== CHLRE_05g246950v5 – //unknown protein// in Chlamydomonas reinhardtii ==

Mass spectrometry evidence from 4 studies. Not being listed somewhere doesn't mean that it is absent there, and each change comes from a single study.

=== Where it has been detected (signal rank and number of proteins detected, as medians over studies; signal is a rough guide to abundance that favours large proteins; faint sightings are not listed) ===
- cultured cells	#2800 of 6200 (4 studies, 1700 to 4900)

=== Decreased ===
- high light for 24 h vs normal light — Chlamydomonas reinhardtii cells grown photoautotrophically in TP medium (strains CC-124, CC-125 and CC-4375 IFT46::YFP) — 1.6-fold (n=12)

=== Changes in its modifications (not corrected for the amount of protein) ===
- S210 phosphorylation (CHLRE_05g246950v5): high light for 24 h vs normal light — Chlamydomonas reinhardtii cells grown photoautotrophically in TP medium (strains CC-124, CC-125 and CC-4375 IFT46::YFP) — 4.4-fold higher (n=12)
- S217 phosphorylation (CHLRE_05g246950v5): high light for 24 h vs normal light — Chlamydomonas reinhardtii cells grown photoautotrophically in TP medium (strains CC-124, CC-125 and CC-4375 IFT46::YFP) — 3-fold higher (n=12)